**Os09g0530000 – Os09g0530000 protein, Oryza sativa**

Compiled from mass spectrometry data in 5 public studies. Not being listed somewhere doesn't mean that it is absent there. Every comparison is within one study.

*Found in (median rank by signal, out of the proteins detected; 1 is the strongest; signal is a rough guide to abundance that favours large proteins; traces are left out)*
leaf  no. 1400 of 7500 (3 studies, 960 to 5500)
seedling  no. 1400 of 4200 (1 study)
shoot  no. 1900 of 4300 (1 study)
shoot (Oryza sativa with Rhizoctonia solani)  no. 2400 of 4300 (1 study)